== ANKHD1 (ANK_REP_REGION domain-containing protein) in Gallus gallus ==

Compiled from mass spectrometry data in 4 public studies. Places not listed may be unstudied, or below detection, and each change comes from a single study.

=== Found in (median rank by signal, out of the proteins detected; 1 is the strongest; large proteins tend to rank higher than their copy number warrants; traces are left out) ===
• DT40 cells | rank 1400 of 6100 (1 study)
• midbrain | rank 1600 of 5800 (1 study)
• chondrogenic micromass culture | rank 2600 of 5900 (1 study)
• bursa of Fabricius (Gallus gallus with Reticuloendotheliosis virus) | rank 3500 of 5600 (1 study)

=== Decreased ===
• chondrogenic micromass cultures from chicken embryonic limb bud chondroprogenitor cells | day 15 vs day 1 of chondrogenic culture | 1.8-fold (n=3)
• chondrogenic micromass cultures from chicken embryonic limb bud chondroprogenitor cells | day 6 vs day 1 of chondrogenic culture | 1.6-fold (n=3)